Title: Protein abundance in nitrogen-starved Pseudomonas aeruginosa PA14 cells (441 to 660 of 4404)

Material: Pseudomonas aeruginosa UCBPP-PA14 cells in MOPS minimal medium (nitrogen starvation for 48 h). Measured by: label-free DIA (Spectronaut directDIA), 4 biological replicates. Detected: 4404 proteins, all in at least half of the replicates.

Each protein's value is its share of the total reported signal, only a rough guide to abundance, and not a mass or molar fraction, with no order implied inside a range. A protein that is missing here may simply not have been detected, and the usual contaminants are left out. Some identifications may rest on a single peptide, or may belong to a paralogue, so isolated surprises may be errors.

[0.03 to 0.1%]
- S-(hydroxymethyl)glutathione dehydrogenase (adhC) [A0A0H2ZDH3]
- Adenylate kinase (adk) [Q02RF8]
- Aerotaxis receptor Aer (aer) [A0A0H2Z9D2]
- Adenosylhomocysteinase (ahcY) [Q02TY0]
- Alanine--tRNA ligase (alaS) [Q02I63]
- Aliphatic amidase (amiE) [Q02QK0]
- Argininosuccinate synthase (argG) [Q02QZ6]
- Arginine biosynthesis bifunctional protein ArgJ (argJ) [A0A0H2ZFL0]
- 3-phosphoshikimate 1-carboxyvinyltransferase (aroA) [A0A0H2ZDN7]
- N-succinylglutamate 5-semialdehyde dehydrogenase (aruD) [A0A0H2Z7C1]
- 2-oxoisovalerate dehydrogenase subunit alpha (bkdA1) [A0A0H2ZAU0]
- Carbamoyl-phosphate synthase small chain (carA) [A0A0H2ZHP2]
- Putative hydrolase (catD) [A0A0H2ZKN7]
- Chemotaxis protein methyltransferase (cheR) [A0A0H2ZCU0]
- ATP-dependent Clp protease ATP-binding subunit ClpX (clpX) [Q02KU5]
- Outer membrane protein assembly factor BamD (comL) [A0A0H2ZHK5]
- 3-demethoxyubiquinol 3-hydroxylase (coq7) [Q02TB1]
- Translational regulator CsrA (csrA) [Q02I65]
- Carbon starvation protein (cstA) [A0A0H2ZGE5]
- Cytochrome c5 (cycB) [A0A0H2ZJ18]
- 4-hydroxy-tetrahydrodipicolinate reductase (dapB) [Q02FR3]
- Probable di/tripeptide-binding protein 5 (dppA5) [A0A0H2ZI72]
- Di/tripeptide transport ATP-binding protein DppF (dppF) [A0A0H2ZH52]
- Phosphogluconate dehydratase (edd) [A0A0H2ZDQ9]
- NAD+ dependent acetaldehyde dehydrogenase (exaC) [A0A0H2Z939]
- Putative 3-oxoacyl-(Acyl-carrier-protein) synthase III (fabH-2) [A0A0H2ZDW4]
- Flagellar synthesis regulator FleN (fleN) [A0A0H2Z8F9]
- Putative binding protein component of ABC transporter (fliY) [A0A0H2ZKP3]
- ATP-dependent zinc metalloprotease FtsH (ftsH) [A0A0H2ZGU2]
- Aspartyl/glutamyl-tRNA(Asn/Gln) amidotransferase subunit B (gatB) [Q02GV7]
- Glutamate--tRNA ligase (gltX) [Q02PU7]
- Acyl-CoA carboxyltransferase beta chain (gnyB) [A0A0H2ZA59]
- Glutathione reductase (gor) [A0A0H2ZA70]
- 2,3-bisphosphoglycerate-independent phosphoglycerate mutase (gpmI) [Q02EN5]
- Protein/nucleic acid deglycase HchA (hchA) [Q02IV5]
- Porphobilinogen deaminase (hemC) [Q02EA3]
- Histidine--tRNA ligase (hisS) [Q02RV6]
- ATP phosphoribosyltransferase regulatory subunit (hisZ) [Q02F79]
- ATP-dependent protease ATPase subunit HslU (hslU) [Q02EW3]
- Putative small heat shock protein (ibpA) [A0A0H2ZDI9]
- 2-dehydro-3-deoxyphosphooctonate aldolase (kdsA) [Q02RA8]
- Aminopeptidase (lap) [Q02PA2]
- 3-isopropylmalate dehydrogenase (leuB) [A0A0H2ZDG4]
- Outer-membrane lipoprotein carrier protein (lolA) [Q02NA6]
- Lon protease (lon) [A0A0H2Z9W7]
- Dihydrolipoyl dehydrogenase (lpdV) [A0A0H2ZB32]
- Lipopolysaccharide export system protein LptA (lptA) [A0A0H2ZGK2]
- Alkyl hydroperoxide reductase C (lsfA) [A0A0H2ZEH5]
- NAD-dependent malic enzyme (maeA) [Q02QW0]
- Methionine aminopeptidase (map) [A0A0H2ZER3]
- Transcription-repair-coupling factor (mfd) [A0A0H2ZD58]
- Molybdenum cofactor biosynthesis protein B (moaB2) [A0A0H2ZBX7]
- Iron-sulfur cluster carrier protein (mrp) [A0A0H2ZL81]
- UDP-N-acetylglucosamine 1-carboxyvinyltransferase (murA) [Q02GZ1]
- NADH-quinone oxidoreductase subunit B (nuoB) [Q02ND0]
- Putative transcarboxylase subunit (oadA) [A0A0H2ZJA2]
- Putative outer membrane porin (opdQ) [A0A0H2ZD83]
- Outer membrane protein (opmD) [A0A0H2ZF64]
- Putative oxidoreductase (ordL) [A0A0H2ZCL9]
- Putative lysin domain (PA14_00210) [A0A0H2ZJL6]
- Putative basic membrane protein (Bmp) (PA14_01800) [A0A0H2ZJW7]
- Putative glutamine synthetase (PA14_03860) [A0A0H2ZKA8]
- Putative peptidase (PA14_04870) [A0A0H2ZK22]
- Putative zinc protease (PA14_04890) [A0A0H2ZL01]
- Cystathionine beta-synthase (PA14_05220) [A0A0H2ZL24]
- Zn_protease domain-containing protein (PA14_06040) [A0A0H2ZK97]
- PPM-type phosphatase domain-containing protein (PA14_06150) [A0A0H2ZLF5]
- Putative acyl-CoA dehydrogenase (PA14_09630) [A0A0H2ZG42]
- Putative nonribosomal peptide synthetase (PA14_11140) [A0A0H2ZG18]
- Oxidoreductase (PA14_11890) [A0A0H2ZFS5]
- Probable medium-chain acyl-CoA ligase (PA14_13110) [A0A0H2ZFJ2]
- Putative nucleoid-associated protein (PA14_14220) [A0A0H2ZFB3]
- DEAD/DEAH-box helicase domain-containing protein (PA14_15590) [A0A0H2ZEV3]
- Putative membrane protein (PA14_16370) [A0A0H2ZEY1]
- Putative secreted protein (PA14_17600) [A0A0H2ZEP9]
- Polyphosphate kinase-2-related domain-containing protein (PA14_19410) [A0A0H2ZE52]
- DUF1244 domain-containing protein (PA14_19610) [A0A0H2ZEB7]
- Putative ABC transporter, periplasmic substrate-binding protein (PA14_21960) [A0A0H2ZDS6]
- Putative transcriptional regulator, LysR family (PA14_22470) [A0A0H2ZDR5]
- Putative ABC-type uncharacterized transport system (PA14_22650) [A0A0H2ZDS8]
- Putative hydrolase (PA14_23240) [A0A0H2ZDD8]
- Alpha/beta hydrolase (PA14_26190) [A0A0H2ZD01]
- Putative methyl-accepting chemotaxis protein (PA14_27000) [A0A0H2ZCL3]
- Putative chemotaxis transducer (PA14_29760) [A0A0H2ZC87]
- Putative transmembrane protein (PA14_34330) [A0A0H2ZB97]
- Probable aldehyde dehydrogenase (PA14_35880) [A0A0H2ZAX2]
- Maltokinase (PA14_36730) [A0A0H2ZAT8]
- Putative outer membrane protein (PA14_36980) [A0A0H2ZAP2]
- Putative chemotaxis transducer (PA14_39560) [A0A0H2ZAB0]
- Putative exported oxidoreductase (PA14_40200) [A0A0H2ZA35]
- Putative short-chain dehydrogenase (PA14_40890) [A0A0H2ZA18]
- Putative membrain protein (PA14_41710) [A0A0H2Z8L8]
- Lipoprotein (PA14_41980) [A0A0H2Z9U9]
- Alpha-E domain-containing protein (PA14_42150) [A0A0H2Z8I5]
- Putative methyl-accepting chemotaxis transducer (PA14_43710) [A0A0H2Z8Y8]
- Serine protease (PA14_47090) [A0A0H2Z7D5]
- Metal/formaldehyde-sensitive transcriptional repressor (PA14_47420) [A0A0H2Z7A2]
- Probable cold-shock protein (PA14_49410) [A0A0H2Z6Y0]
- Probable outer membrane protein (PA14_49900) [A0A0H2Z6V5]
- Sulfatase domain-containing protein (PA14_49940) [A0A0H2Z7W7]
- DUF2066 domain-containing protein (PA14_52020) [A0A0H2Z7E9]
- Uncharacterized protein (PA14_53590) [A0A0H2Z750]
- Probable aldehyde dehydrogenase (PA14_54620) [A0A0H2Z5W5]
- Putative ATP-binding component of ferric enterobactin transport (PA14_55040) [A0A0H2Z6H8]
- Putative oxidoreductase, aldo/keto reductase famil (PA14_57600) [A0A0H2ZGQ8]
- Putative tldD protein (PA14_58070) [A0A0H2ZGU5]
- Endopeptidase La (PA14_60550) [A0A0H2ZH67]
- DUF465 domain-containing protein (PA14_61010) [A0A0H2ZGF1]
- Putative lipoprotein (PA14_61290) [A0A0H2ZHI0]
- Tetratricopeptide repeat protein (PA14_61720) [A0A0H2ZHF6]
- APH domain-containing protein (PA14_62230) [A0A0H2ZGR2]
- Putative lipoprotein (PA14_63340) [A0A0H2ZHZ2]
- Putative methyl-accepting chemotaxis protein (PA14_64920) [A0A0H2ZIA7]
- Putative carbamoyltransferase (PA14_66170) [A0A0H2ZIJ0]
- Putative beta-ketoacyl synthase (PA14_68360) [A0A0H2ZIZ0]
- Putative adenylate cyclase (PA14_68810) [A0A0H2ZJ25]
- Putative transcriptional regulator, LysR family (PA14_70560) [A0A0H2ZI92]
- Putative penicillin amidase (pac) [A0A0H2Z6M3]
- Aminopeptidase P (pepP) [A0A0H2ZJ38]
- Glucose-6-phosphate isomerase (pgi) [Q02FU0]
- Phosphoglycerate kinase (pgk) [Q02TL3]
- Phenylalanine--tRNA ligase alpha subunit (pheS) [Q02NN7]
- Aminotransferase (phhC) [A0A0H2Z637]
- Type IV pilus response regulator PilH (pilH) [A0A0H2ZKW2]
- Putative outer membrane ferric siderophore receptor (piuA) [A0A0H2ZGX7]
- PmbA protein (pmbA) [A0A0H2ZH23]
- DNA polymerase I (polA) [A0A0H2ZJK7]
- Penicillin-binding protein 1A (ponA) [A0A0H2ZIP9]
- Inorganic pyrophosphatase (ppa) [A0A0H2ZFK1]
- Phosphoenolpyruvate--protein phosphotransferase (ptsP) [A0A0H2ZKE1]
- Adenylosuccinate lyase (purB) [A0A0H2ZAX4]
- N5-carboxyaminoimidazole ribonucleotide mutase (purE) [A0A0H2ZJC8]
- Amidophosphoribosyltransferase (purF) [A0A0H2ZC62]
- Phosphoribosylformylglycinamidine cyclo-ligase (purM) [Q02IA6]
- Aspartate carbamoyltransferase catalytic subunit (pyrB) [Q02U10]
- Noncatalytic dihydroorotase-like protein noncataly (pyrC) [A0A0H2ZL93]
- Uridylate kinase (pyrH) [Q02RC6]
- GTP pyrophosphokinase (relA) [A0A0H2Z7P3]
- dTDP-4-dehydrorhamnose 3,5-epimerase (rmlC) [A0A0H2ZIY2]
- Large ribosomal subunit protein bL20 (rplT) [Q02NN8]
- Large ribosomal subunit protein bL28 (rpmB) [Q02E46]
- Small ribosomal subunit protein bS18 (rpsR) [Q02F84]
- 2-oxoglutarate reductase (serA) [A0A0H2ZKC4]
- Phosphoserine aminotransferase (serC) [Q02PX3]
- Serine--tRNA ligase (serS) [Q02NA4]
- Superoxide dismutase (sodM) [A0A0H2ZGS6]
- Putrescine aminotransferase (spuC) [A0A0H2ZKM9]
- Spermidine/putrescine import ATP-binding protein PotA (spuF) [A0A0H2ZKB1]
- Thioredoxin reductase (trxB1) [A0A0H2ZC61]
- 50S ribosomal subunit assembly factor BipA (typA) [A0A0H2ZIV2]
- Ubiquinone biosynthesis O-methyltransferase (ubiG) [Q02PX7]
- UvrABC system protein A (uvrA) [A0A0H2ZF88]
- Putative lipoprotein (vacJ) [A0A0H2ZCE5]
- Valine--tRNA ligase (valS) [A0A0H2ZF14]
- Putative methyl-accepting chemotaxis transducer (wspA) [A0A0H2ZEY3]
- General secretion pathway protein D (xcpQ) [A0A0H2ZDH6]
- Exodeoxyribonuclease III (xthA) [A0A0H2ZBU4]
- Putative amidohydrolase (yafV) [A0A0H2ZFB9]
- Putative hydrolase (ycaC) [A0A0H2Z8F2]
- Putative outer membrane protein (ycfJ) [A0A0H2ZF00]
- Putative fumarylacetoacetate hydrolase family protein (ycgM) [A0A0H2ZKV0]
- Putative SUA5/yciO/yrdC family:Sua5/YciO/YrdC/YwlC protein family (yciO) [A0A0H2ZDL3]
- Putative NAD(P)H nitroreductase (ydjA) [A0A0H2ZDF8]
- AAA domain-containing protein (yjgR) [A0A0H2ZFC2]
- Cell division protein ZipA (zipA) [Q02K11]

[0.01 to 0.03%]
- ATP synthase subunit a (atpB) [Q02DE8]
- Putative cytochrome c oxidase, cbb3-type, subunit II (ccoO) [A0A0H2Z8T6]
- Putative cytoplasmic membrane protein (cmpX) [A0A0H2Z8M2]
- Cysteine--tRNA ligase (cysS) [Q02KT6]
- GTPase Der (der) [Q02RV3]
- Putative serine protease (eprS) [A0A0H2ZEM3]
- GTPase Era (era) [Q02HS3]
- Fructose-1,6-bisphosphatase class 1 (fbp) [Q02EQ6]
- Alpha-1,4 glucan phosphorylase (glgP) [A0A0H2Z9I5]
- Putative glycosyl hydrolase (glgX) [A0A0H2ZAR3]
- Serine hydroxymethyltransferase (glyA) [A0A0H2ZH93]
- Phosphoheptose isomerase (gmhA) [Q02H15]
- Alpha subunit of geranoyl-CoA carboxylase, GnyA (gnyA) [A0A0H2ZA94]
- Glutathione synthetase (gshB) [A0A0H2ZK52]
- 4-hydroxyphenylpyruvate dioxygenase (hpd) [A0A0H2Z633]
- Integration host factor subunit alpha (ihfA) [Q02NN5]
- Putative TonB-dependent receptor (iutA) [A0A0H2ZGP0]
- DNA ligase (ligA) [Q02K12]
- Aspartokinase (lysC) [A0A0H2Z678]
- Maleylacetoacetate isomerase (maiA) [A0A0H2ZAE2]
- Methylmalonate-semialdehyde dehydrogenase (mmsA) [A0A0H2ZEC6]
- NADH dehydrogenase I subunit E (nuoE) [A0A0H2ZC94]
- UDP-N-acetyl-D-mannosaminuronate dehydrogenase (orfH) [A0A0H2ZDN3]
- Putative UDP-N-acetylglucosamine 2-epimerase (orfK) [A0A0H2ZDI5]
- Carbonic anhydrase (PA14_01240) [A0A0H2ZKB2]
- Putative RND efflux transporter (PA14_01970) [A0A0H2ZJ93]
- DUF2059 domain-containing protein (PA14_04040) [A0A0H2ZKN8]
- Putative acetolactate synthase large subunit (PA14_09820) [A0A0H2ZGB4]
- Probable AsnC-family transcriptional regulator (PA14_12570) [A0A0H2ZFN2]
- HTH cro/C1-type domain-containing protein (PA14_14860) [A0A0H2ZEZ2]
- Putative translation initiation inhibitor (PA14_23720) [A0A0H2ZDA9]
- Putative metallo-beta-lactamase family protein (PA14_26350) [A0A0H2ZBP2]
- Putative acyl-CoA thiolase (PA14_31530) [A0A0H2ZAK2]
- Putative ATP-binding component of ABC transporter (PA14_41160) [A0A0H2Z9Q0]
- Putative proteasome-type protease (PA14_42130) [A0A0H2Z9Q7]
- Folate-binding protein (PA14_54480) [A0A0H2Z6Z5]
- 3-hydroxyisobutyrate dehydrogenase (PA14_54670) [A0A0H2Z6V9]
- Putative amidase/protease (PA14_56370) [A0A0H2ZGH5]
- Paraquat-inducible protein B-like protein (PA14_62020) [A0A0H2ZHP1]
- Proline iminopeptidase (pap) [A0A0H2ZIR6]
- Poly(A) polymerase I (pcnB) [A0A0H2ZHV5]
- Putative peptidyl-prolyl cis-trans isomerase D (ppiD) [A0A0H2ZA00]
- Phosphate-binding protein PstS (pstS) [Q02DZ3]
- Bifunctional purine biosynthesis protein PurH (purH) [Q02FG6]
- Recombination-associated protein RdgC (rdgC) [Q02Q95]
- Rhamnosyltransferase chain A (rhlA) [A0A0H2ZE72]
- 3,4-dihydroxy-2-butanone 4-phosphate synthase (ribB) [A0A0H2ZEN7]
- RNA polymerase sigma-54 factor (rpoN) [A0A0H2ZGR9]
- Biosynthetic arginine decarboxylase (speA) [A0A0H2ZHZ8]
- 3-mercaptopyruvate sulfurtransferase (sseA) [A0A0H2Z797]
- Inositol-1-monophosphatase (suhB) [A0A0H2ZE36]
- Trk system potassium uptake protein TrkA (trkA) [A0A0H2ZJT5]
- Periplasmic tail-specific protease (tsp) [A0A0H2ZCK1]
- Tyrosine--tRNA ligase (tyrZ) [A0A0H2ZKQ1]
- Pseudouridine synthase (yciL) [A0A0H2ZDJ6]